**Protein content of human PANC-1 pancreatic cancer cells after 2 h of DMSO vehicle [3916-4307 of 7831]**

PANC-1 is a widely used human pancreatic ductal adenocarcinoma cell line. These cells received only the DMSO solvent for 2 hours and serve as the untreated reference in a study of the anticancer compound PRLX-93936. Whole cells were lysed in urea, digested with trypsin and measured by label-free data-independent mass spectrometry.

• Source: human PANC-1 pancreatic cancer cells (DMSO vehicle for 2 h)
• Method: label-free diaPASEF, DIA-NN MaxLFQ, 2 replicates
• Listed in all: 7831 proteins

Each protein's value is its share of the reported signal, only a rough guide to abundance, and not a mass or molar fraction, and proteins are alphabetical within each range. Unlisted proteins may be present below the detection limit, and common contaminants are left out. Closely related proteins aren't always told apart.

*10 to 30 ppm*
Gene name	Protein name
AARS2	Alanine--tRNA ligase, mitochondrial
ABHD12	Lysophosphatidylserine lipase ABHD12
ACP2	Lysosomal acid phosphatase
AGPAT1	1-acyl-sn-glycerol-3-phosphate acyltransferase alpha
AKAP17A	A-kinase anchor protein 17A
AKAP9	A-kinase anchor protein 9
ALDH2	Aldehyde dehydrogenase, mitochondrial
ALDH3B1	Aldehyde dehydrogenase family 3 member B1
ALG1	Chitobiosyldiphosphodolichol beta-mannosyltransferase
ALG5	Dolichyl-phosphate beta-glucosyltransferase
AMD1	S-adenosylmethionine decarboxylase proenzyme
AMPD2	AMP deaminase 2
ANAPC1	Anaphase-promoting complex subunit 1
ANAPC16	Anaphase-promoting complex subunit 16
ANKLE2	Ankyrin repeat and LEM domain-containing protein 2
APAF1	Apoptotic protease-activating factor 1
APPL1	DCC-interacting protein 13-alpha
ARHGAP26	Rho GTPase-activating protein 26
ARHGEF12	Rho guanine nucleotide exchange factor 12
ARHGEF18	Rho guanine nucleotide exchange factor 18
ARL6IP6	ADP-ribosylation factor-like protein 6-interacting protein 6
ARMC9	LisH domain-containing protein ARMC9
ARSB	Arylsulfatase B
ASAP2	Arf-GAP with SH3 domain, ANK repeat and PH domain-containing protein 2
ASCC2	Activating signal cointegrator 1 complex subunit 2
ASL	Argininosuccinate lyase
ASMTL	Probable bifunctional dTTP/UTP pyrophosphatase/methyltransferase protein
ASPSCR1	Tether containing UBX domain for GLUT4
ATAD2	ATPase family AAA domain-containing protein 2
ATP6V0A1	V-type proton ATPase 116 kDa subunit a 1
AXIN1	Axin-1
B3GLCT	Beta-1,3-glucosyltransferase
BABAM1	BRISC and BRCA1-A complex member 1
BAG5	BAG family molecular chaperone regulator 5
BICD2	Protein bicaudal D homolog 2
BORCS7	BLOC-1-related complex subunit 7
BRAT1	Integrator complex assembly factor BRAT1
BUB1	Mitotic checkpoint serine/threonine-protein kinase BUB1
C15orf40	UPF0235 protein C15orf40
C19orf25	UPF0449 protein C19orf25
C1orf198	Uncharacterized protein C1orf198
C5orf22	UPF0489 protein C5orf22
CAB39L	Calcium-binding protein 39-like
CACTIN	Splicing factor Cactin
CANT1	Soluble calcium-activated nucleotidase 1
CARS2	Probable cysteine--tRNA ligase, mitochondrial
CC2D1B	Coiled-coil and C2 domain-containing protein 1B
CCDC32	Coiled-coil domain-containing protein 32
CCDC43	Coiled-coil domain-containing protein 43
CCDC9	Coiled-coil domain-containing protein 9
CCDC90B	Coiled-coil domain-containing protein 90B, mitochondrial
CDC26	Anaphase-promoting complex subunit CDC26
CDK2AP1	Cyclin-dependent kinase 2-associated protein 1
CDKAL1	Threonylcarbamoyladenosine tRNA methylthiotransferase
CEND1	Cell cycle exit and neuronal differentiation protein 1
CENPB	Major centromere autoantigen B
CENPK	Centromere protein K
CENPX	Centromere protein X
CFAP36	Cilia- and flagella-associated protein 36
CHEK2	Serine/threonine-protein kinase Chk2
CHM	Rab proteins geranylgeranyltransferase component A 1
CISD3	CDGSH iron-sulfur domain-containing protein 3, mitochondrial
CKAP2L	Cytoskeleton-associated protein 2-like
CLK3	Dual specificity protein kinase CLK3
CLP1	Polyribonucleotide 5'-hydroxyl-kinase Clp1
CLU	Clusterin
CNOT10	CCR4-NOT transcription complex subunit 10
CNOT7	CCR4-NOT transcription complex subunit 7
CNOT8	CCR4-NOT transcription complex subunit 8
COG1	Conserved oligomeric Golgi complex subunit 1
COMMD1	COMM domain-containing protein 1
COPS7A	COP9 signalosome complex subunit 7a
COX19	Cytochrome c oxidase assembly protein COX19
CREG1	Protein CREG1
CRIPT	Cysteine-rich PDZ-binding protein
CRLF3	Cytokine receptor-like factor 3
CSTF2T	Cleavage stimulation factor subunit 2 tau variant
CTTNBP2NL	CTTNBP2 N-terminal-like protein
CUL2	Cullin-2
CXADR	Coxsackievirus and adenovirus receptor
DAXX	Death domain-associated protein 6
DBR1	Lariat debranching enzyme
DBT	Lipoamide acyltransferase component of branched-chain alpha-keto acid dehydrogenase complex, mitochondrial
DCP1A	mRNA-decapping enzyme 1A
DDX28	Probable ATP-dependent RNA helicase DDX28
DHODH	Dihydroorotate dehydrogenase (quinone), mitochondrial
DHRS4	Dehydrogenase/reductase SDR family member 4
DHX33	ATP-dependent RNA helicase DHX33
DHX38	Pre-mRNA-splicing factor ATP-dependent RNA helicase PRP16
DKK1	Dickkopf-related protein 1
DMAC2	Distal membrane-arm assembly complex protein 2
DNAJC5	DnaJ homolog subfamily C member 5
DPH5	Diphthine methyl ester synthase
DPY19L1	Protein C-mannosyl-transferase DPY19L1
DPYSL4	Dihydropyrimidinase-related protein 4
DSP	Desmoplakin
DTNBP1	Dysbindin
DUSP3	Dual specificity protein phosphatase 3
DZIP3	E3 ubiquitin-protein ligase DZIP3
EDARADD	Ectodysplasin-A receptor-associated adapter protein
EEF1AKMT2	EEF1A lysine methyltransferase 2
EFL1	Elongation factor-like GTPase 1
EGLN1	Egl nine homolog 1
EHMT2	Histone-lysine N-methyltransferase EHMT2
EIF2D	Eukaryotic translation initiation factor 2D
ELL2	RNA polymerase II elongation factor ELL2
ELMO2	Engulfment and cell motility protein 2
ELMOD2	ELMO domain-containing protein 2
ELP1	Elongator complex protein 1
EMC3	ER membrane protein complex subunit 3
EMC9	ER membrane protein complex subunit 9
EML2	Echinoderm microtubule-associated protein-like 2
EMSY	BRCA2-interacting transcriptional repressor EMSY
EPN2	Epsin-2
ERC1	ELKS/Rab6-interacting/CAST family member 1
ERCC2	General transcription and DNA repair factor IIH helicase subunit XPD
ETHE1	Persulfide dioxygenase ETHE1, mitochondrial
EXOC6	Exocyst complex component 6
EZH2	Histone-lysine N-methyltransferase EZH2
FAM118B	Protein FAM118B
FAM168A	Protein FAM168A
FAM91A1	Protein FAM91A1
FAR1	Fatty acyl-CoA reductase 1
FAT1	Protocadherin Fat 1
FAT4	Protocadherin Fat 4
FBXO17	F-box only protein 17
FCF1	rRNA-processing protein FCF1 homolog
FKBP14	Peptidyl-prolyl cis-trans isomerase FKBP14
FNBP1L	Formin-binding protein 1-like
FOXK2	Forkhead box protein K2
FOXRED1	FAD-dependent oxidoreductase domain-containing protein 1
FPGS	Folylpolyglutamate synthase, mitochondrial
FRMD8	FERM domain-containing protein 8
FRYL	Protein furry homolog-like
FTSJ1	tRNA (cytidine(32)/guanosine(34)-2'-O)-methyltransferase
FUT11	GDP-fucose protein O-fucosyltransferase 4
GABPA	GA-binding protein alpha chain
GALM	Galactose mutarotase
GCLC	Glutamate--cysteine ligase catalytic subunit
GDAP1	Ganglioside-induced differentiation-associated protein 1
GEMIN6	Gem-associated protein 6
GFER	FAD-linked sulfhydryl oxidase ALR
GGCX	Vitamin K-dependent gamma-carboxylase
GINS3	DNA replication complex GINS protein PSF3
GIT1	ARF GTPase-activating protein GIT1
GNPTAB	N-acetylglucosamine-1-phosphotransferase subunits alpha/beta
GOLM2	Protein GOLM2
GOLPH3L	Golgi phosphoprotein 3-like
GPN1	GPN-loop GTPase 1
GRIPAP1	GRIP1-associated protein 1
GTF2A2	Transcription initiation factor IIA subunit 2
GTF3C2	General transcription factor 3C polypeptide 2
GTF3C3	General transcription factor 3C polypeptide 3
GTF3C4	General transcription factor 3C polypeptide 4
HABP4	Intracellular hyaluronan-binding protein 4
HRAS	GTPase HRas
HSD17B11	Estradiol 17-beta-dehydrogenase 11
HSDL1	Inactive hydroxysteroid dehydrogenase-like protein 1
IFIT3	Interferon-induced protein with tetratricopeptide repeats 3
IFIT5	Interferon-induced protein with tetratricopeptide repeats 5
INA	Alpha-internexin
IRF2	Interferon regulatory factor 2
IRF2BP1	Interferon regulatory factor 2-binding protein 1
IRGQ	Immunity-related GTPase family Q protein
ITGB4	Integrin beta-4
JAK1	Tyrosine-protein kinase JAK1
JAM3	Junctional adhesion molecule C
JUND	Transcription factor JunD
KIAA2013	Uncharacterized protein KIAA2013
LAMC1	Laminin subunit gamma-1
LCMT1	Leucine carboxyl methyltransferase 1
LHPP	Phospholysine phosphohistidine inorganic pyrophosphate phosphatase
LIG1	DNA ligase 1
LNPK	Endoplasmic reticulum junction formation protein lunapark
LPGAT1	Acyl-CoA:lysophosphatidylglycerol acyltransferase 1
LRBA	Lipopolysaccharide-responsive and beige-like anchor protein
LRCH3	DISP complex protein LRCH3
LRRFIP2	Leucine-rich repeat flightless-interacting protein 2
LYSMD2	LysM and putative peptidoglycan-binding domain-containing protein 2
MAP2K7	Dual specificity mitogen-activated protein kinase kinase 7
MAPDA	N6-Methyl-AMP deaminase
MARCHF5	E3 ubiquitin-protein ligase MARCHF5
MARK2	Serine/threonine-protein kinase MARK2
MASTL	Serine/threonine-protein kinase greatwall
MAX	Protein max
MCU	Calcium uniporter protein, mitochondrial
MED10	Mediator of RNA polymerase II transcription subunit 10
MED17	Mediator of RNA polymerase II transcription subunit 17
MED21	Mediator of RNA polymerase II transcription subunit 21
MED9	Mediator of RNA polymerase II transcription subunit 9
METTL13	eEF1A lysine and N-terminal methyltransferase
METTL16	RNA N(6)-adenosine-methyltransferase METTL16
MFN2	Mitofusin-2
Mgu	Uroporphyrinogen-III synthase
MIA2	Melanoma inhibitory activity protein 2
MICAL3	[F-actin]-monooxygenase MICAL3
MICALL2	MICAL-like protein 2
MIER1	Mesoderm induction early response protein 1
MIPEP	Mitochondrial intermediate peptidase
MMADHC	Cobalamin trafficking protein CblD
MOCS3	Adenylyltransferase and sulfurtransferase MOCS3
MPG	DNA-3-methyladenine glycosylase
MRPS17	Small ribosomal subunit protein uS17m
MRPS24	Small ribosomal subunit protein uS3m
MTFR1L	Mitochondrial fission regulator 1-like
MTMR1	Phosphatidylinositol-3-phosphate phosphatase MTMR1
MTPAP	Poly(A) RNA polymerase, mitochondrial
MUL1	Mitochondrial ubiquitin ligase activator of NFKB 1
MVK	Mevalonate kinase
MYH14	Myosin-14
MYO19	Unconventional myosin-XIX
NDUFAF6	NADH dehydrogenase (ubiquinone) complex I, assembly factor 6
NDUFAF7	Protein arginine methyltransferase NDUFAF7, mitochondrial
NECAP1	Adaptin ear-binding coat-associated protein 1
NEDD1	Protein NEDD1
NEDD4	E3 ubiquitin-protein ligase NEDD4
NEK7	Serine/threonine-protein kinase Nek7
NEMF	Ribosome quality control complex subunit NEMF
NEXN	Nexilin
NFS1	Cysteine desulfurase
NFYA	Nuclear transcription factor Y subunit alpha
NKIRAS1	NF-kappa-B inhibitor-interacting Ras-like protein 1
NME4	Nucleoside diphosphate kinase, mitochondrial
NME7	Nucleoside diphosphate kinase homolog 7
NMNAT1	Nicotinamide/nicotinic acid mononucleotide adenylyltransferase 1
NOP9	Nucleolar protein 9
NOPCHAP1	NOP protein chaperone 1
NSUN4	5-cytosine rRNA methyltransferase NSUN4
NT5DC3	5'-nucleotidase domain-containing protein 3
NUDT16	U8 snoRNA-decapping enzyme
NUP210	Nuclear pore membrane glycoprotein 210
OPTN	Optineurin
ORC3	Origin recognition complex subunit 3
ORC6	Origin recognition complex subunit 6
ORMDL2	ORM1-like protein 2
OSBPL1A	Oxysterol-binding protein-related protein 1
OTULIN	Ubiquitin thioesterase otulin
PAK1	Serine/threonine-protein kinase PAK 1
PALS1	Protein PALS1
PARG	Poly(ADP-ribose) glycohydrolase
PATL1	Protein PAT1 homolog 1
PCCB	Propionyl-CoA carboxylase beta chain, mitochondrial
PDE6D	Retinal rod rhodopsin-sensitive cGMP 3',5'-cyclic phosphodiesterase subunit delta
PDPR	Pyruvate dehydrogenase phosphatase regulatory subunit, mitochondrial
PHF10	PHD finger protein 10
PHF14	PHD finger protein 14
PHF23	PHD finger protein 23
PIGT	GPI-anchor transamidase component PIGT
PIK3R4	Phosphoinositide 3-kinase regulatory subunit 4
PLPBP	Pyridoxal phosphate homeostasis protein
PMS1	PMS1 protein homolog 1
PNPLA2	Patatin-like phospholipase domain-containing protein 2
POLR2F	DNA-directed RNA polymerases I, II, and III subunit RPABC2
POLR3F	DNA-directed RNA polymerase III subunit RPC6
POLRMT	DNA-directed RNA polymerase, mitochondrial
PPIL3	Peptidyl-prolyl cis-trans isomerase-like 3
PPIP5K2	Inositol hexakisphosphate and diphosphoinositol-pentakisphosphate kinase 2
PPP2R5E	Serine/threonine-protein phosphatase 2A 56 kDa regulatory subunit epsilon isoform
PPP3CB	Serine/threonine-protein phosphatase 2B catalytic subunit beta isoform
PPP4R3A	Serine/threonine-protein phosphatase 4 regulatory subunit 3A
PRKAG1	5'-AMP-activated protein kinase subunit gamma-1
PRPF39	Pre-mRNA-processing factor 39
PSME4	Proteasome activator complex subunit 4
PSMG4	Proteasome assembly chaperone 4
PTCD1	Pentatricopeptide repeat-containing protein 1, mitochondrial
PTPN9	Tyrosine-protein phosphatase non-receptor type 9
QDPR	Dihydropteridine reductase
QNG1	Queuosine 5'-phosphate N-glycosylase/hydrolase
RAB4A	Ras-related protein Rab-4A
RAB8B	Ras-related protein Rab-8B
RABGGTA	Geranylgeranyl transferase type-2 subunit alpha
RAF1	RAF proto-oncogene serine/threonine-protein kinase
RAMAC	RNA guanine-N7 methyltransferase activating subunit
RAPH1	Ras-associated and pleckstrin homology domains-containing protein 1
RASA1	Ras GTPase-activating protein 1
RBM45	RNA-binding protein 45
RBM5	RNA-binding protein 5
RBM6	RNA-binding protein 6
REXO4	RNA exonuclease 4
RFK	Riboflavin kinase
RIOK3	Serine/threonine-protein kinase RIO3
RPL3L	Ribosomal protein uL3-like
RPP38	Ribonuclease P protein subunit p38
RPRD1A	Regulation of nuclear pre-mRNA domain-containing protein 1A
RPRD2	Regulation of nuclear pre-mRNA domain-containing protein 2
RPTOR	Regulatory-associated protein of mTOR
RPUSD4	Pseudouridylate synthase RPUSD4, mitochondrial
RRAGC	Ras-related GTP-binding protein C
RTN4IP1	NAD(P)H oxidoreductase RTN4IP1, mitochondrial
RWDD4	RWD domain-containing protein 4
SBNO1	Protein strawberry notch homolog 1
SCARB2	Lysosome membrane protein 2
SCLT1	Sodium channel and clathrin linker 1
SCOC	Short coiled-coil protein
SEC24D	Protein transport protein Sec24D
SELENOI	Ethanolaminephosphotransferase 1
SETD3	Actin-histidine N-methyltransferase
SETX	Probable helicase senataxin
SFXN4	Sideroflexin-4
SGTB	Small glutamine-rich tetratricopeptide repeat-containing protein beta
SHCBP1	SHC SH2 domain-binding protein 1
SIRT3	NAD-dependent protein deacetylase sirtuin-3, mitochondrial
SLAIN2	SLAIN motif-containing protein 2
SLC12A2	Solute carrier family 12 member 2
SLC12A9	Solute carrier family 12 member 9
SLC16A2	Monocarboxylate transporter 8
SLC39A10	Zinc transporter ZIP10
SLCO4A1	Solute carrier organic anion transporter family member 4A1
SLF2	SMC5-SMC6 complex localization factor protein 2
SMARCAL1	SWI/SNF-related matrix-associated actin-dependent regulator of chromatin subfamily A-like protein 1
SNF8	Vacuolar-sorting protein SNF8
SNIP1	Smad nuclear-interacting protein 1
SNX17	Sorting nexin-17
SP3	Transcription factor Sp3
SPAG7	Sperm-associated antigen 7
SPART	Spartin
SPECC1L	Cytospin-A
SPNS1	Protein spinster homolog 1
SRXN1	Sulfiredoxin-1
STAG2	Cohesin subunit SA-2
STARD7	StAR-related lipid transfer protein 7, mitochondrial
STBD1	Starch-binding domain-containing protein 1
STK10	Serine/threonine-protein kinase 10
STRBP	Spermatid perinuclear RNA-binding protein
STXBP2	Syntaxin-binding protein 2
SUDS3	Sin3 histone deacetylase corepressor complex component SDS3
SUGP1	SURP and G-patch domain-containing protein 1
SUMO3	Small ubiquitin-related modifier 3
SUZ12	Polycomb protein SUZ12
SYF2	Pre-mRNA-splicing factor SYF2
TAB1	TGF-beta-activated kinase 1 and MAP3K7-binding protein 1
TAF12	Transcription initiation factor TFIID subunit 12
TAF7	Transcription initiation factor TFIID subunit 7
TAF8	Transcription initiation factor TFIID subunit 8
TAF9B	Transcription initiation factor TFIID subunit 9B
TCIRG1	V-type proton ATPase 116 kDa subunit a 3
TEX10	Testis-expressed protein 10
TFIP11	Tuftelin-interacting protein 11
TGFB2	Transforming growth factor beta-2 proprotein
TGFBI	Transforming growth factor-beta-induced protein ig-h3
TIMP1	Metalloproteinase inhibitor 1
TMEM126B	Complex I assembly factor TMEM126B, mitochondrial
TMEM245	Transmembrane protein 245
TMEM87A	Transmembrane protein 87A
TMX4	Thioredoxin-related transmembrane protein 4
TNFRSF12A	Tumor necrosis factor receptor superfamily member 12A
TOR2A	Torsin-2A
TRIM33	E3 ubiquitin-protein ligase TRIM33
TRMT1L	tRNA (guanine(27)-N(2))-dimethyltransferase
TRRAP	Transformation/transcription domain-associated protein
TRUB2	Pseudouridylate synthase TRUB2, mitochondrial
TSC22D1	TSC22 domain family protein 1
TTC19	Tetratricopeptide repeat protein 19, mitochondrial
TTI1	TELO2-interacting protein 1 homolog
TUBA8	Tubulin alpha-8 chain
TXNDC15	Thioredoxin domain-containing protein 15
TXNRD3	Thioredoxin reductase 3
TYK2	Non-receptor tyrosine-protein kinase TYK2
UBE2B	Ubiquitin-conjugating enzyme E2 B
UBE2E2	Ubiquitin-conjugating enzyme E2 E2
UBE2R2	Ubiquitin-conjugating enzyme E2 R2
UEVLD	Ubiquitin-conjugating enzyme E2 variant 3
UFSP2	Ufm1-specific protease 2
USE1	Vesicle transport protein USE1
USP25	Ubiquitin carboxyl-terminal hydrolase 25
UTP23	rRNA-processing protein UTP23 homolog
UTP25	U3 small nucleolar RNA-associated protein 25 homolog
VAC14	Protein VAC14 homolog
VHL	von Hippel-Lindau disease tumor suppressor
VPS11	Vacuolar protein sorting-associated protein 11 homolog
VPS25	Vacuolar protein-sorting-associated protein 25
VPS51	Vacuolar protein sorting-associated protein 51 homolog
VWA1	von Willebrand factor A domain-containing protein 1
WDR11	WD repeat-containing protein 11
WDR62	WD repeat-containing protein 62
WIPI2	WD repeat domain phosphoinositide-interacting protein 2
WIZ	Protein Wiz
WRAP73	WD repeat-containing protein WRAP73
WRN	Bifunctional 3'-5' exonuclease/ATP-dependent helicase WRN
WWC2	Protein WWC2
XPA	DNA repair protein complementing XP-A cells
YEATS4	YEATS domain-containing protein 4
ZC3H13	Zinc finger CCCH domain-containing protein 13
ZCCHC9	Zinc finger CCHC domain-containing protein 9
ZCRB1	Zinc finger CCHC-type and RNA-binding motif-containing protein 1
ZGPAT	Zinc finger CCCH-type with G patch domain-containing protein
ZMYM3	Zinc finger MYM-type protein 3
ZMYND8	MYND-type zinc finger-containing chromatin reader ZMYND8
ZNF217	Zinc finger protein 217
ZNF346	Zinc finger protein 346
ZNF428	Zinc finger protein 428
ZNF598	E3 ubiquitin-protein ligase ZNF598